# LOC100274298 UDP-arabinopyranose mutase 3, Zea mays [B4G039]

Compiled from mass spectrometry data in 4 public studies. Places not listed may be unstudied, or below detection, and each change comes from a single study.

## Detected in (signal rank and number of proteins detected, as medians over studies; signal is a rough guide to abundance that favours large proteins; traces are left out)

* callus [#240 of 1400 (1 study)]
* embryo [#620 of 1700 (1 study)]
* root [#1600 of 5200 (1 study)]

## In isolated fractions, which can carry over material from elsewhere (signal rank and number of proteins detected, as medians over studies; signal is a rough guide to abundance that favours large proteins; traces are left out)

* root apoplast, apoplastic fluid [#92 of 1200 (1 study)]

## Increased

* callus induced from immature embryo (one month) vs immature embryo — callus induced in culture from immature zygotic embryos of maize Tuxpeño VS-535 vs immature zygotic embryos of maize Tuxpeño VS-535 — 2.7-fold (n=3)
* PEG osmotic stress vs control in sensitive line — roots of popcorn maize seedlings of the osmotic-sensitive inbred line 1877-3 — 2.4-fold (n=3)